Title: Homo sapiens cDNA, FLJ93619, highly similar to Homo sapiens PRP4 pre-mRNA processing factor 4 homolog (yeast) (PRPF4), mRNA (B2R7V4)

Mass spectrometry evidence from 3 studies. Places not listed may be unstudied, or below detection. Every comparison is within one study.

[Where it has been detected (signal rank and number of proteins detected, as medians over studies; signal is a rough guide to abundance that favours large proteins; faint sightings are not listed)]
• T24 cells: no. 1600 of 5700 (1 study)
• gingival fibroblasts (Homo sapiens with Human alphaherpesvirus 1): no. 2900 of 5200 (1 study)

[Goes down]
• human induced pluripotent stem cells undergoing hepatogenic differentiation | day 12 of hepatogenic differentiation vs day 0 undifferentiated | 1.9× (n=4)